# Stripes inner membrane complex protein (PF3D7_0907500) in Plasmodium falciparum

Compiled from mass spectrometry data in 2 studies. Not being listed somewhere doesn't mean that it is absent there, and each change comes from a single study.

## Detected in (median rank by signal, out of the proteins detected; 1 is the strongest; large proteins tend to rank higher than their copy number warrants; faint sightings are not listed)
- cultured cells; rank 1100 of 4100 (1 study)
- gametocytes; rank 1500 of 4300 (1 study)

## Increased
- GID1 knockout vs wild type — Plasmodium falciparum parasites in cultured human red blood cells, whole cell lysate — 1.8× (n=5)
- GID2 knockout vs wild type — Plasmodium falciparum parasites in cultured human red blood cells, whole cell lysate — 2.3× (n=5)
- rapamycin-induced RBX1 knockout vs DMSO, harvested at 44 h — asexual blood-stage Plasmodium falciparum 3D7 RBX1-HA DiCre parasites — 1.7× (n=5)

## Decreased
- GD1 knockout vs wild type, day 3 — Plasmodium falciparum gametocytes in cultured human red blood cells — 4.3× (n=5)
- GD1 knockout vs wild type, day 5 — Plasmodium falciparum gametocytes in cultured human red blood cells — 4.1× (n=5)
- DPL deletion vs wild type, day 9 — Plasmodium falciparum IGP2 gametocytes in cultured human red blood cells — 1.5× (n=4)